## Amidohydro-rel domain-containing protein (LOC107053190) in Gallus gallus [A0A1D5P4C7]

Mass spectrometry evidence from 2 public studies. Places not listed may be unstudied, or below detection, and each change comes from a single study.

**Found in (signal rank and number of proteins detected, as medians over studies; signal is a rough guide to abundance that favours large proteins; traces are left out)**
midbrain — #420 of 5800 (1 study)
chondrogenic micromass culture — #3100 of 5900 (1 study)

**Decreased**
chondrogenic micromass cultures from chicken embryonic limb bud chondroprogenitor cells | day 15 vs day 1 of chondrogenic culture | 2.3x (n=3)